**Rattus norvegicus Pald1 (Paladin)**

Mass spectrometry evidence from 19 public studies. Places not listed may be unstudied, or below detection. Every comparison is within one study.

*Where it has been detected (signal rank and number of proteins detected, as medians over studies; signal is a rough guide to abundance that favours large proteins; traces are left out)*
• Sertoli cells	#580 of 4400 (1 study)
• heart primordium	#1200 of 7200 (1 study)
• lung	#1700 of 7600 (2 studies, 1600 to 1800)
• primitive heart tube	#2000 of 7100 (1 study)
• spinal cord	#1900 of 6700 (2 studies, 860 to 3000)
• testis	#2000 of 5600 (1 study)
• trigeminal ganglion	#2000 of 4800 (1 study)
• spermatocytes	#2100 of 4300 (1 study)
• left ventricle	#2300 of 5400 (1 study)
• heart	#2600 of 6500 (2 studies, 1900 to 3400)
• neurointermediate lobe of pituitary	#2900 of 7300 (2 studies, 2700 to 3100)
• kidney	#2500 of 5100 (1 study)
• right ventricle	#2500 of 5300 (1 study)
• right atrium	#2700 of 5700 (1 study)
• heart left ventricle	#2200 of 3300 (1 study)
• left atrium	#2900 of 5600 (1 study)
• spermatids	#2700 of 4200 (1 study)
• hippocampus	#4100 of 8500 (2 studies, 3400 to 4700)
• glomerulus	#4200 of 6200 (1 study)
• INS-1E cells	#6500 of 10000 (1 study)

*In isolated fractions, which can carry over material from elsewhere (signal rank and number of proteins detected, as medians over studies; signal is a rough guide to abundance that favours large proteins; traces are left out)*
• L6 myoblasts, membranes	#1800 of 6200 (1 study)

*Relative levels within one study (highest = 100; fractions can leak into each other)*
• lung 100, testis 74, kidney 54, skeletal muscle 43

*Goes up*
• hippocampus of 8.5-month-old male rats; NHE6 knockout vs wild type: 1.3-fold (n=7)
• membrane-enriched fraction of rat L6 myoblast cell line differentiated into myotubes; 1 day of differentiation vs undifferentiated myoblasts: 1.5-fold (n=3)
• membrane-enriched fraction of rat L6 myoblast cell line differentiated into myotubes; 3 days of differentiation vs undifferentiated myoblasts: 1.5-fold (n=3)
• neonatal rat ventricular myocytes in culture; Tbx18 transduction vs GFP transduction: 1.3-fold (n=5)

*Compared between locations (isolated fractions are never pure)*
• heart tissue of rats; left atrium vs left ventricle: 1.6-fold lower (n=3)
• Rattus norvegicus; lung vs kidney: 1.7-fold higher (n=4)